**PSMB3 (Proteasome subunit beta) in Equus caballus [A0A9L0RCS2]**

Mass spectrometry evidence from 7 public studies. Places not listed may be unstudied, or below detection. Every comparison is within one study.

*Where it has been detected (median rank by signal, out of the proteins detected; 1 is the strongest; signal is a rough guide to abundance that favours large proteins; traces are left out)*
  left ventricle [no. 900 of 3600 (2 studies, 800 to 1000)]
  right ventricle [no. 1000 of 4600 (1 study)]
  right atrium [no. 960 of 3900 (2 studies, 780 to 1100)]
  articular cartilage [no. 860 of 3000 (1 study)]
  myofibroblasts [no. 960 of 3200 (1 study)]
  left atrium [no. 990 of 3100 (3 studies, 810 to 1600)]
  deep digital flexor tendon [no. 1400 of 3900 (1 study)]
  common digital extensor tendon [no. 1500 of 3800 (1 study)]
  superficial digital flexor tendon [no. 1700 of 4600 (1 study)]
  endometrium [no. 1300 of 2000 (1 study)]